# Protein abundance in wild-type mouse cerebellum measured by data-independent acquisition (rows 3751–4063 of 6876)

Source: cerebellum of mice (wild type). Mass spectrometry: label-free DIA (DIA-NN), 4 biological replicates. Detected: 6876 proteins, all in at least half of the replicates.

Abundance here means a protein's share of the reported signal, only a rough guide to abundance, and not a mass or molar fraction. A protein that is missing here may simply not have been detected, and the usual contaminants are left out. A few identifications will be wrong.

• Mitotic spindle assembly checkpoint protein MAD1 (Mad1l1) [Q9WTX8]  20 ppm
• Intersectin-2 (Itsn2) [Q9Z0R6]  20 ppm
• FAT atypical cadherin 1 (Fat1) [A0A1L1SQU7]  20 ppm
• Dual specificity mitogen-activated protein kinase kinase 7 (Map2k7) [Q8CE90]  20 ppm
• YTH domain-containing family protein 3 (Ythdf3) [Q8BYK6]  20 ppm
• Tetratricopeptide repeat protein 39B (Ttc39b) [Q8BYY4]  20 ppm
• E3 ubiquitin-protein ligase TRIM33 (Trim33) [Q99PP7]  20 ppm
• Sodium- and chloride-dependent glycine transporter 2 (Slc6a5) [Q761V0]  20 ppm
• Cytosolic Fe-S cluster assembly factor NUBP2 (Nubp2) [Q9R061]  20 ppm
• Pleckstrin homology domain-containing family A member 6 (Plekha6) [Q7TQG1]  20 ppm
• Parafibromin (Cdc73) [Q8JZM7]  20 ppm
• Adaptin ear-binding coat-associated protein 2 (Necap2) [Q9D1J1]  20 ppm
• ATP-binding cassette sub-family A member 7 (Abca7) [Q91V24]  20 ppm
• CDK5 regulatory subunit-associated protein 3 (Cdk5rap3) [Q99LM2]  20 ppm
• E3 ubiquitin-protein transferase MAEA (Maea) [Q4VC33]  20 ppm
• Copine-3 (Cpne3) [Q8BT60]  20 ppm
• LIM and senescent cell antigen-like-containing domain protein 1 (Lims1) [Q99JW4]  20 ppm
• Ubiquitin-protein ligase E3C (Ube3c) [Q80U95]  20 ppm
• Large ribosomal subunit protein mL39 (Mrpl39) [Q9JKF7]  20 ppm
• Nuclear pore glycoprotein p62 (Nup62) [Q63850]  20 ppm
• Small G protein signaling modulator 1 (Sgsm1) [Q8BPQ7]  20 ppm
• Sentrin-specific protease 7 (Senp7) [Q8BUH8]  20 ppm
• Podocalyxin-like protein 2 (Podxl2) [Q8CAE9]  20 ppm
• Alanine aminotransferase 1 (Gpt) [Q8QZR5]  20 ppm
• U8 snoRNA-decapping enzyme (Nudt16) [Q6P3D0]  20 ppm
• Small ribosomal subunit protein uS14m (Mrps14) [Q9CR88]  20 ppm
• Phosphorylase b kinase regulatory subunit alpha, skeletal muscle isoform (Phka1) [P18826]  20 ppm
• Guanine nucleotide exchange protein SMCR8 (Smcr8) [Q3UMB5]  20 ppm
• DNA methyltransferase 1-associated protein 1 (Dmap1) [Q9JI44]  20 ppm
• Coiled-coil domain-containing protein 177 (Ccdc177) [Q3UHB8]  20 ppm
• KIF-binding protein (Kifbp) [Q6ZPU9]  20 ppm
• Conserved oligomeric Golgi complex subunit 7 (Cog7) [Q3UM29]  20 ppm
• WD repeat-containing protein 20 (Wdr20) [Q3UWE6]  20 ppm
• Serine/threonine-protein phosphatase 6 regulatory subunit 2 (Ppp6r2) [Q8R3Q2]  20 ppm
• 5'-3' exoribonuclease 1 (Xrn1) [P97789]  20 ppm
• Ubiquitin carboxyl-terminal hydrolase 8 (Usp8) [Q80U87]  20 ppm
• Serine/threonine-protein kinase A-Raf (Araf) [P04627]  20 ppm
• 5'-AMP-activated protein kinase subunit gamma-2 (Prkag2) [Q91WG5]  20 ppm
• Transmembrane emp24 domain-containing protein 5 (Tmed5) [Q9CXE7]  20 ppm
• Transducin beta-like protein 2 (Tbl2) [Q9R099]  19 ppm
• DCN1-like protein 2 (Dcun1d2) [Q8BZJ7]  19 ppm
• DNA-directed RNA polymerase II subunit RPB7 (Polr2g) [P62488]  19 ppm
• Dual E2 ubiquitin-conjugating enzyme/E3 ubiquitin-protein ligase BIRC6 (Birc6) [O88738]  19 ppm
• Phagosome assembly factor 1 (Phaf1) [Q922R1]  19 ppm
• Nuclear factor 1 C-type (Nfic) [P70255]  19 ppm
• sn-1-specific diacylglycerol lipase ABHD11 (Abhd11) [Q8K4F5]  19 ppm
• CCR4-NOT transcription complex subunit 9 (Cnot9) [Q9JKY0]  19 ppm
• Syntenin-1 (Sdcbp) [O08992]  19 ppm
• Deubiquitinase OTUD6B (Otud6b) [Q8K2H2]  19 ppm
• Phosphatidylserine decarboxylase proenzyme, mitochondrial (Pisd) [Q8BSF4]  19 ppm
• Double-stranded RNA-binding protein Staufen homolog 1 (Stau1) [Q9Z108]  19 ppm
• AarF domain-containing protein kinase 1 (Adck1) [Q9D0L4]  19 ppm
• BRISC and BRCA1-A complex member 2 (Babam2) [Q8K3W0]  19 ppm
• Jupiter microtubule associated homolog 1 (Jpt1) [P97825]  19 ppm
• Sequestosome-1 (Sqstm1) [Q64337]  19 ppm
• Protein strawberry notch homolog 1 (Sbno1) [Q689Z5]  19 ppm
• Target of rapamycin complex subunit LST8 (Mlst8) [Q9DCJ1]  19 ppm
• E3 ubiquitin-protein ligase Itchy (Itch) [Q8C863]  19 ppm
• Biotin--protein ligase (Hlcs) [Q920N2]  19 ppm
• TBC domain-containing protein kinase-like protein (Tbck) [Q8BM85]  19 ppm
• Mitogen-activated protein kinase 9 (Mapk9) [Q9WTU6]  19 ppm
• Xaa-Pro dipeptidase (Pepd) [Q11136]  19 ppm
• Ras-related protein Rab-28 (Rab28) [Q99KL7]  19 ppm
• Very low-density lipoprotein receptor (Vldlr) [P98156]  19 ppm
• Ecotropic viral integration site 5-like (Evi5l) [H3BKQ3]  19 ppm
• Poly(rC)-binding protein 4 (Pcbp4) [P57724]  19 ppm
• Selenoprotein S (Selenos) [Q9BCZ4]  19 ppm
• Probable arginine--tRNA ligase, mitochondrial (Rars2) [Q3U186]  19 ppm
• Protein FAM117B (Fam117b) [Q3U3E2]  19 ppm
• Semaphorin-4F (Sema4f) [Q9Z123]  19 ppm
• Pre-mRNA-splicing factor 38A (Prpf38a) [Q4FK66]  19 ppm
• Serine/threonine-protein phosphatase 2A 56 kDa regulatory subunit alpha isoform (Ppp2r5a) [Q6PD03]  19 ppm
• Threonine synthase-like 1 (Thnsl1) [Q8BH55]  19 ppm
• L-threonine aldolase (Tha1) [Q6XPS7]  19 ppm
• Treacle protein (Tcof1) [O08784]  19 ppm
• GPI-anchor transamidase (Pigk) [Q9CXY9]  19 ppm
• Ectonucleoside triphosphate diphosphohydrolase 2 (Entpd2) [O55026]  19 ppm
• Adenomatous polyposis coli protein (Apc) [Q61315]  19 ppm
• DNA-directed RNA polymerase II subunit RPB3 (Polr2c) [P97760]  19 ppm
• Transmembrane protein 41B (Tmem41b) [Q8K1A5]  19 ppm
• Coiled-coil domain-containing protein 90B, mitochondrial (Ccdc90b) [Q8C3X2]  19 ppm
• Disco-interacting protein 2 homolog C (Dip2c) [E9PWR4]  19 ppm
• Ral GTPase-activating protein subunit beta (Ralgapb) [Q8BQZ4]  19 ppm
• Membrane-bound glycerophospholipid O-acyltransferase 2 (Mboat2) [Q8R3I2]  19 ppm
• Plastin-1 (Pls1) [Q3V0K9]  19 ppm
• Spindlin-1 (Spin1) [Q61142]  19 ppm
• Histone H3-like centromeric protein A (Cenpa) [O35216]  19 ppm
• Phosphatidylinositol 3-kinase regulatory subunit alpha (Pik3r1) [P26450]  19 ppm
• Rho GTPase-activating protein 32 (Arhgap32) [Q811P8]  19 ppm
• Splicing factor C9orf78 homolog (Q3TQI7)  19 ppm
• Small ribosomal subunit protein uS2m (Mrps2) [Q924T2]  19 ppm
• Cytochrome c oxidase subunit 1 (Mtco1) [P00397]  19 ppm
• COMM domain-containing protein 7 (Commd7) [Q8BG94]  19 ppm
• DDB1- and CUL4-associated factor 6 (Dcaf6) [Q9DC22]  19 ppm
• Vascular cell adhesion protein 1 (Vcam1) [P29533]  19 ppm
• RNA-binding protein 15 (Rbm15) [Q0VBL3]  19 ppm
• Lipase maturation factor 2 (Lmf2) [Q8C3X8]  19 ppm
• Diablo IAP-binding mitochondrial protein (Diablo) [Q9JIQ3]  19 ppm
• Spliceosome-associated protein CWC27 homolog (Cwc27) [Q3TKY6]  19 ppm
• Beclin-1 (Becn1) [O88597]  19 ppm
• Nipped-B-like protein (Nipbl) [Q6KCD5]  19 ppm
• Protein disulfide isomerase Creld2 (Creld2) [Q9CYA0]  19 ppm
• Protein pelota homolog (Pelo) [Q80X73]  19 ppm
• Apoptosis-stimulating of p53 protein 1 (Ppp1r13b) [Q62415]  19 ppm
• Kinase non-catalytic C-lobe domain-containing protein 1 (Kndc1) [Q0KK55]  19 ppm
• Glutathione S-transferase theta-1 (Gstt1) [Q64471]  19 ppm
• Trafficking protein particle complex subunit 12 (Trappc12) [Q8K2L8]  19 ppm
• Nuclear transcription factor Y subunit alpha (Nfya) [P23708]  19 ppm
• Phospholipid-transporting ATPase IB (Atp8a2) [P98200]  19 ppm
• Tyrosine-protein phosphatase non-receptor type 9 (Ptpn9) [O35239]  19 ppm
• Dehydrogenase/reductase SDR family member 13 (Dhrs13) [Q5SS80]  19 ppm
• Receptor-type tyrosine-protein phosphatase epsilon (Ptpre) [P49446]  19 ppm
• N-alpha-acetyltransferase 10 (Naa10) [Q9QY36]  19 ppm
• ATP-dependent DNA helicase Q1 (Recql) [Q9Z129]  19 ppm
• Transmembrane protein 160 (Tmem160) [Q9D938]  19 ppm
• Glutamyl-tRNA(Gln) amidotransferase subunit A, mitochondrial (Qrsl1) [Q9CZN8]  19 ppm
• SH3 and multiple ankyrin repeat domains protein 3 (Shank3) [Q4ACU6]  19 ppm
• Dystrophin (Dmd) [P11531]  19 ppm
• Sulfotransferase 4A1 (Sult4a1) [P63046]  19 ppm
• Gasdermin-E (Gsdme) [Q9Z2D3]  19 ppm
• Vacuolar-sorting protein SNF8 (Snf8) [Q9CZ28]  19 ppm
• Glutamate receptor ionotropic, NMDA 2C (Grin2c) [Q01098]  19 ppm
• NF-kappa-B inhibitor-interacting Ras-like protein 2 (Nkiras2) [Q9CR56]  19 ppm
• Alpha-crystallin B chain (Cryab) [P23927]  19 ppm
• Proline-rich transmembrane protein 3 (Prrt3) [Q6PE13]  19 ppm
• Vacuolar protein sorting-associated protein 28 homolog (Vps28) [Q9D1C8]  19 ppm
• Thioredoxin-like protein 4A (Txnl4a) [P83877]  19 ppm
• Arginase-1 (Arg1) [Q61176]  19 ppm
• Ubiquitin-associated domain-containing protein 2 (Ubac2) [Q8R1K1]  19 ppm
• Ethanolamine kinase 1 (Etnk1) [Q9D4V0]  19 ppm
• SLIT-ROBO Rho GTPase-activating protein 1 (Srgap1) [Q91Z69]  19 ppm
• CAP-Gly domain-containing linker protein 3 (Clip3) [B9EHT4]  19 ppm
• OTU domain-containing protein 7B (Otud7b/Otud7a) [B2RUR8]  19 ppm
• BAG family molecular chaperone regulator 4 (Bag4) [Q8CI61]  19 ppm
• Carboxylesterase 1C (Ces1c) [P23953]  18 ppm
• Homeobox protein cut-like 1 (Cux1) [P53564]  18 ppm
• Protein SCO2 homolog, mitochondrial (Sco2) [Q8VCL2]  18 ppm
• Transmembrane anterior posterior transformation protein 1 (Tapt1) [Q4VBD2]  18 ppm
• Large ribosomal subunit protein bL27m (Mrpl27) [Q99N92]  18 ppm
• Small ribosomal subunit protein bS21m (Mrps21) [P58059]  18 ppm
• 2-oxoisovalerate dehydrogenase subunit beta, mitochondrial (Bckdhb) [Q6P3A8]  18 ppm
• Gamma-aminobutyric acid receptor subunit beta-3 (Gabrb3) [P63080]  18 ppm
• DNA mismatch repair protein Msh6 (Msh6) [P54276]  18 ppm
• Actin-related protein 2/3 complex subunit 1B (Arpc1b) [Q9WV32]  18 ppm
• Activator of 90 kDa heat shock protein ATPase homolog 2 (Ahsa2) [Q8N9S3]  18 ppm
• Erlin-1 (Erlin1) [Q91X78]  18 ppm
• Pre-B-cell leukemia transcription factor-interacting protein 1 (Pbxip1) [Q3TVI8]  18 ppm
• Paired amphipathic helix protein Sin3a (Sin3a) [Q60520]  18 ppm
• Kinesin-associated protein 3 (Kifap3) [P70188]  18 ppm
• Trafficking protein particle complex subunit 13 (Trappc13) [Q3TIR1]  18 ppm
• Zinc finger RNA-binding protein 2 (Zfr2) [E9Q5M4]  18 ppm
• Replication protein A 70 kDa DNA-binding subunit (Rpa1) [Q8VEE4]  18 ppm
• Damage-control phosphatase ARMT1 (Armt1) [A6H630]  18 ppm
• FAST kinase domain-containing protein 4 (Tbrg4) [Q91YM4]  18 ppm
• Hydroxyacylglutathione hydrolase-like protein (Haghl) [Q9DB32]  18 ppm
• Leukocyte elastase inhibitor A (Serpinb1a) [Q9D154]  18 ppm
• Vacuolar fusion protein CCZ1 homolog (Ccz1) [Q8C1Y8]  18 ppm
• Regulating synaptic membrane exocytosis protein 2 (Rims2) [Q9EQZ7]  18 ppm
• Nexilin (Nexn) [Q7TPW1]  18 ppm
• Major vault protein (Mvp) [Q9EQK5]  18 ppm
• Tudor-interacting repair regulator protein (Nudt16l1) [Q8VHN8]  18 ppm
• VPS35 endosomal protein-sorting factor-like (Vps35l) [Q8BWQ6]  18 ppm
• Dynein light chain Tctex-type 1 (Dynlt1) [P51807]  18 ppm
• Large ribosomal subunit protein mL64 (Gadd45gip1) [Q9CR59]  18 ppm
• Surfeit locus protein 4 (Surf4) [Q64310]  18 ppm
• Alanine aminotransferase 2 (Gpt2) [Q8BGT5]  18 ppm
• Phosphatase and actin regulator (Phactr2) [B1AVP0]  18 ppm
• AFG1-like ATPase (Afg1l) [Q3V384]  18 ppm
• Protein turtle homolog B (Igsf9b) [E9PZ19]  18 ppm
• Kazrin (Kazn) [Q69ZS8]  18 ppm
• Signal transducer and activator of transcription 1 (Stat1) [P42225]  18 ppm
• Nuclear pore complex protein Nup54 (Nup54) [Q8BTS4]  18 ppm
• HECT and RLD domain-containing E3 ubiquitin protein ligase family member 1 (Herc1) [E9PZP8]  18 ppm
• Hippocalcin-like protein 4 (Hpcal4) [Q8BGZ1]  18 ppm
• Neuroblastoma-amplified sequence (Nbas) [E9Q411]  18 ppm
• MMS19 nucleotide excision repair protein homolog (Mms19) [Q9D071]  18 ppm
• Metalloreductase STEAP3 (Steap3) [Q8CI59]  18 ppm
• Telomeric repeat-binding factor 2 (Terf2) [O35144]  18 ppm
• Synapse differentiation-inducing gene protein 1 (Syndig1) [A2ANU3]  18 ppm
• Polyisoprenoid diphosphate/phosphate phosphohydrolase PLPP6 (Plpp6) [Q9D4F2]  18 ppm
• Sodium channel regulatory subunit beta-4 (Scn4b) [Q7M729]  18 ppm
• Dedicator of cytokinesis protein 7 (Dock7) [Q8R1A4]  18 ppm
• Malonyl-CoA-acyl carrier protein transacylase, mitochondrial (Mcat) [Q8R3F5]  18 ppm
• Telomeric repeat-binding factor 2-interacting protein 1 (Terf2ip) [Q91VL8]  18 ppm
• Mitochondrial import inner membrane translocase subunit Tim17-B (Timm17b) [Q9Z0V7]  18 ppm
• Coilin (Coil) [Q5SU73]  18 ppm
• G/T mismatch-specific thymine DNA glycosylase (Tdg) [P56581]  18 ppm
• Quinone oxidoreductase-like protein 2 (Cryzl2) [Q3UNZ8]  18 ppm
• Signal recognition particle receptor subunit alpha (Srpra) [Q9DBG7]  18 ppm
• Anillin (Anln) [Q8K298]  18 ppm
• Cleavage stimulation factor subunit 3 (Cstf3) [Q99LI7]  18 ppm
• Probable E3 ubiquitin-protein ligase DTX3 (Dtx3) [Q80V91]  18 ppm
• Phosphatidylinositol 4-phosphate 5-kinase type-1 alpha (Pip5k1a) [P70182]  18 ppm
• Guanine nucleotide-binding protein G(I)/G(S)/G(O) subunit gamma-11 (Gng11) [P61953]  18 ppm
• 1-phosphatidylinositol 3-phosphate 5-kinase (Pikfyve) [Q9Z1T6]  18 ppm
• Scaffold protein ILK (Ilk) [O55222]  18 ppm
• Ras-related protein Rab-27A (Rab27a) [Q9ERI2]  18 ppm
• Bridge-like lipid transfer protein family member 1 (Bltp1) [A2AAE1]  18 ppm
• Cholesterol 24-hydroxylase (Cyp46a1) [Q9WVK8]  18 ppm
• Deaminated glutathione amidase (Nit1) [Q8VDK1]  18 ppm
• YTH domain-containing family protein 1 (Ythdf1) [P59326]  18 ppm
• Cohesin subunit SA-1 (Stag1) [Q9D3E6]  18 ppm
• Mitofusin-1 (Mfn1) [Q811U4]  18 ppm
• Leucine-rich repeat protein SHOC-2 (Shoc2) [O88520]  18 ppm
• Mevalonate kinase (Mvk) [Q9R008]  18 ppm
• Alpha-mannosidase 2C1 (Man2c1) [Q91W89]  18 ppm
• General transcription factor 3C polypeptide 2 (Gtf3c2) [Q8BL74]  18 ppm
• Ubiquitin carboxyl-terminal hydrolase 34 (Usp34) [Q6ZQ93]  18 ppm
• LysM and putative peptidoglycan-binding domain-containing protein 2 (Lysmd2) [Q9D7V2]  18 ppm
• E3 ubiquitin-protein ligase HECTD3 (Hectd3) [Q3U487]  18 ppm
• TATA box-binding protein-like 1 (Tbpl1) [P62340]  18 ppm
• Tripeptidyl-peptidase 1 (Tpp1) [O89023]  18 ppm
• Fibrinogen alpha chain (Fga) [E9PV24]  18 ppm
• PWWP domain-containing DNA repair factor 3A (Pwwp3a) [Q6DID5]  18 ppm
• Integrator complex subunit 4 (Ints4) [Q8CIM8]  18 ppm
• Ferritin heavy chain (Fth1) [P09528]  18 ppm
• RNA polymerase II-associated factor 1 homolog (Paf1) [Q8K2T8]  18 ppm
• Rab5 GDP/GTP exchange factor (Rabgef1) [Q9JM13]  18 ppm
• ADP-ribosylation factor-binding protein GGA3 (Gga3) [Q8BMI3]  18 ppm
• Lipopolysaccharide-responsive and beige-like anchor protein (Lrba) [Q9ESE1]  18 ppm
• Syndecan-3 (Sdc3) [Q64519]  18 ppm
• Chromodomain-helicase-DNA-binding protein 2 (Chd2) [E9PZM4]  18 ppm
• Protein polybromo-1 (Pbrm1) [Q8BSQ9]  18 ppm
• Serine/threonine-protein phosphatase 6 regulatory subunit 1 (Ppp6r1) [Q7TSI3]  18 ppm
• Arf-GAP with coiled-coil, ANK repeat and PH domain-containing protein 2 (Acap2) [Q6ZQK5]  18 ppm
• Negative elongation factor B (Nelfb) [Q8C4Y3]  18 ppm
• Pogo transposable element with ZNF domain (Pogz) [Q8BZH4]  18 ppm
• Nucleoporin p58/p45 (Nup58) [Q8R332]  18 ppm
• Protein tweety homolog 2 (Ttyh2) [Q3TH73]  18 ppm
• L-2-hydroxyglutarate dehydrogenase, mitochondrial (L2hgdh) [Q91YP0]  18 ppm
• CDP-diacylglycerol--glycerol-3-phosphate 3-phosphatidyltransferase, mitochondrial (Pgs1) [Q8BHF7]  18 ppm
• Lysophospholipid acyltransferase 5 (Lpcat3) [Q91V01]  18 ppm
• Calcitonin gene-related peptide type 1 receptor (Calcrl) [Q9R1W5]  18 ppm
• Phosphatidylinositol 4-kinase type 2-alpha (Pi4k2a) [Q2TBE6]  18 ppm
• EEF1A lysine methyltransferase 1 (Eef1akmt1) [Q9CY45]  18 ppm
• Methylthioribose-1-phosphate isomerase (Mri1) [Q9CQT1]  18 ppm
• Polypeptide N-acetylgalactosaminyltransferase 2 (Galnt2) [Q6PB93]  18 ppm
• AT-rich interactive domain-containing protein 1A (Arid1a) [A2BH40]  18 ppm
• STAM-binding protein (Stambp) [Q9CQ26]  18 ppm
• Anoctamin-8 (Ano8) [Q6PB70]  18 ppm
• TSC22 domain family protein 1 (Tsc22d1) [P62500]  18 ppm
• DmX-like protein 1 (Dmxl1) [Q6PNC0]  18 ppm
• Inactive tyrosine-protein kinase 7 (Ptk7) [Q8BKG3]  18 ppm
• Ubiquitin carboxyl-terminal hydrolase 13 (Usp13) [Q5BKP2]  18 ppm
• Prominin-1 (Prom1) [O54990]  18 ppm
• Calcium/calmodulin-dependent protein kinase type 1 (Camk1) [Q91YS8]  18 ppm
• Translation initiation factor eIF2B subunit beta (Eif2b2) [Q99LD9]  18 ppm
• Complex I assembly factor TIMMDC1, mitochondrial (Timmdc1) [Q8BUY5]  18 ppm
• Putative nucleotidyltransferase MAB21L1 (Mab21l1/Mab21l2) [O70299]  18 ppm
• NAC-alpha domain-containing protein 1 (Nacad) [Q5SWP3]  18 ppm
• Nuclear cap-binding protein subunit 2 (Ncbp2) [Q9CQ49]  18 ppm
• Coenzyme Q10A (Coq10a) [E9Q3H6]  18 ppm
• ADP/ATP translocase 4 (Slc25a31) [Q3V132]  18 ppm
• HBS1-like protein (Hbs1l) [Q69ZS7]  18 ppm
• Mitogen-activated protein kinase kinase kinase 5 (Map3k5) [O35099]  18 ppm
• Sodium- and chloride-dependent taurine transporter (Slc6a6) [O35316]  18 ppm
• RIKEN cDNA 2410002F23 gene (2410002F23Rik) [Q3TE80]  18 ppm
• Methyltransferase-like 7A1 (Mettl7a1) [Q8C6B0]  18 ppm
• Protein PBDC1 (Pbdc1) [Q9D0B6]  18 ppm
• Golgi phosphoprotein 3 (Golph3) [Q9CRA5]  17 ppm
• Aladin (Aaas) [P58742]  17 ppm
• Proliferating cell nuclear antigen (Pcna) [P17918]  17 ppm
• Inositol-3-phosphate synthase 1 (Isyna1) [Q9JHU9]  17 ppm
• Small ribosomal subunit protein uS15m (Mrps15) [Q9DC71]  17 ppm
• Nuclear receptor coactivator 1 (Ncoa1) [P70365]  17 ppm
• RNA polymerase II-associated protein 3 (Rpap3) [Q9D706]  17 ppm
• Large ribosomal subunit protein mL55 (Mrpl55) [Q9CZ83]  17 ppm
• Required for meiotic nuclear division protein 1 homolog (Rmnd1) [Q8CI78]  17 ppm
• Actin-associated protein FAM107A (Fam107a) [Q78TU8]  17 ppm
• Golgin subfamily A member 4 (Golga4) [Q91VW5]  17 ppm
• Abscission/NoCut checkpoint regulator (Zfyve19) [Q9DAZ9]  17 ppm
• Dedicator of cytokinesis protein 11 (Dock11) [A2AF47]  17 ppm
• Kinesin heavy chain isoform 5A (Kif5a) [P33175]  17 ppm
• cGMP-specific 3',5'-cyclic phosphodiesterase (Pde5a) [Q8CG03]  17 ppm
• Signal transducer and activator of transcription 5B (Stat5b) [P42232]  17 ppm
• Uridine-cytidine kinase 1 (Uck1) [P52623]  17 ppm
• DnaJ homolog subfamily B member 12 (Dnajb12) [Q9QYI4]  17 ppm
• Cyclin-Y-like protein 1 (Ccnyl1) [D3YUJ3]  17 ppm
• Mortality factor 4-like protein 1 (Morf4l1) [P60762]  17 ppm
• Cadherin-4 (Cdh4) [P39038]  17 ppm
• Retrovirus-related Env polyprotein from Fv-4 locus (Fv4) [P11370]  17 ppm
• Phosphatidylinositol-3-phosphate phosphatase MTMR7 (Mtmr7) [Q9Z2C9]  17 ppm
• Inner nuclear membrane protein Man1 (Lemd3) [Q9WU40]  17 ppm
• Transmembrane protein 223 (Tmem223) [Q9CQE2]  17 ppm
• Plakophilin-3 (Pkp3) [Q9QY23]  17 ppm
• Serine/threonine-protein kinase N1 (Pkn1) [P70268]  17 ppm
• RanBP-type and C3HC4-type zinc finger-containing protein 1 (Rbck1) [Q9WUB0]  17 ppm
• RAC-alpha serine/threonine-protein kinase (Akt1) [P31750]  17 ppm
• Coronin-2A (Coro2a) [Q8C0P5]  17 ppm
• ELMO domain-containing protein 2 (Elmod2) [Q8BGF6]  17 ppm
• Kynurenine--oxoglutarate transaminase 1 (Kyat1) [Q8BTY1]  17 ppm
• ArfGAP with coiled-coil, ankyrin repeat and PH domains 3 (Acap3) [Q6NXL5]  17 ppm
• Beta-1,3-glucosyltransferase (B3glct) [Q8BHT6]  17 ppm
• AP-3 complex subunit beta-1 (Ap3b1) [Q9Z1T1]  17 ppm
• Ribosomal oxygenase 1 (Riox1) [Q9JJF3]  17 ppm
• THO complex subunit 6 homolog (Thoc6) [Q5U4D9]  17 ppm
• Ubiquitin domain-containing protein 2 (Ubtd2) [Q6PGH0]  17 ppm
• E3 ubiquitin-protein ligase TTC3 (Ttc3) [O88196]  17 ppm
• Erbin (Erbin) [Q80TH2]  17 ppm
• Cathepsin F (Ctsf) [Q9R013]  17 ppm
• Golgi-resident adenosine 3',5'-bisphosphate 3'-phosphatase (Bpnt2) [Q80V26]  17 ppm
• Nuclear envelope pore membrane protein POM 121 (Pom121) [Q8K3Z9]  17 ppm
• Alpha-methylacyl-CoA racemase (Amacr) [O09174]  17 ppm
• Translation initiation factor IF-2, mitochondrial (Mtif2) [Q91YJ5]  17 ppm
• Phosphopantothenate--cysteine ligase (Ppcs) [Q8VDG5]  17 ppm
• DnaJ homolog subfamily C member 16 (Dnajc16) [Q80TN4]  17 ppm
• Plexin-A2 (Plxna2/Plxna4) [P70207]  17 ppm
• Proline-, glutamic acid- and leucine-rich protein 1 (Pelp1) [Q9DBD5]  17 ppm
• Tau-tubulin kinase 1 (Ttbk1) [Q6PCN3]  17 ppm
• Reelin (Reln) [Q60841]  17 ppm
• RWD domain-containing protein 4 (Rwdd4) [Q9CPR1]  17 ppm
• LanC-like protein 3 (Lancl3) [Q8CD19]  17 ppm
• Steroid receptor RNA activator 1 (Sra1) [Q80VJ2]  17 ppm